Phospholipid phosphatase-related protein type 1 (PLPPR1), Homo sapiens

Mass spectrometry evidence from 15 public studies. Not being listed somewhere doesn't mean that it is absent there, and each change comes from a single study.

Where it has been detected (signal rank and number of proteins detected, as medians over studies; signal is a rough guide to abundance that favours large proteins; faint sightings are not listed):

- iPSC-derived neurons  rank 920 of 6900 (3 studies, 710 to 2800)
- iPSC-derived midbrain dopaminergic neurons  rank 2000 of 6800 (2 studies, 1900 to 2100)
- iPSC-derived dopaminergic neurons  rank 2600 of 8800 (1 study)
- telencephalic organoids  rank 3300 of 5900 (1 study)
- iPSC-derived cortical neurons  rank 2900 of 4600 (1 study)
- cortical organoids  rank 3200 of 4900 (1 study)
- induced neurons  rank 4200 of 6500 (2 studies, 1600 to 6700)

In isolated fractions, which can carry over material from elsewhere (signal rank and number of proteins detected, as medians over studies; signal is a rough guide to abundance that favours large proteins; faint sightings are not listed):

- iPSC-derived motor neurons, synaptosomes  rank 290 of 3300 (1 study)

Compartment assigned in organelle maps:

- plasma membrane  iNeurons

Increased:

- 9 days of differentiation vs undifferentiated iPSCs — human iPSC-derived NGN2-induced glial-free excitatory neurons (igNeurons) differentiated from iPSCs — quantified only in Day 9 (n=3)
- day 15 vs day 9 of differentiation — human iPSC-derived NGN2-induced glial-free excitatory neurons (igNeurons) differentiated from iPSCs — 2.1× (n=3)
- day 40 neurons vs undifferentiated iPSCs — human iPSC-derived NGN2-induced glial-free excitatory neurons (igNeurons) differentiated from iPSCs — quantified only in Day 40 (n=3)
- day 7 of neuronal induction vs undifferentiated iPSCs — human iPSC-derived cells carrying doxycycline-inducible NGN2, cultured feeder-free — quantified only in Day 7 neurons (n=3)
- day 14 of neuronal induction vs undifferentiated iPSCs — human iPSC-derived cells carrying doxycycline-inducible NGN2, cultured feeder-free — quantified only in Day 14 neurons (n=3)
- day 7 of neuronal differentiation vs undifferentiated iPSCs — human KOLF2.1J iPSCs differentiated into neurons in culture — 5100× (n=5)
- day 10 of neuronal differentiation vs undifferentiated iPSCs — human KOLF2.1J iPSCs differentiated into neurons in culture — 9500× (n=5)
- day 14 of neuronal differentiation vs undifferentiated iPSCs — human KOLF2.1J iPSCs differentiated into neurons in culture — 22000× (n=5)
- day 21 of neuronal differentiation vs undifferentiated iPSCs — human KOLF2.1J iPSCs differentiated into neurons in culture — 30000× (n=5)
- day 28 of neuronal differentiation vs undifferentiated iPSCs — human KOLF2.1J iPSCs differentiated into neurons in culture — 30000× (n=5)
- day 90 vs day 60 — intact dorsal forebrain-enriched telencephalic organoids grown from human H9 embryonic stem cells — 1.6× (n=3)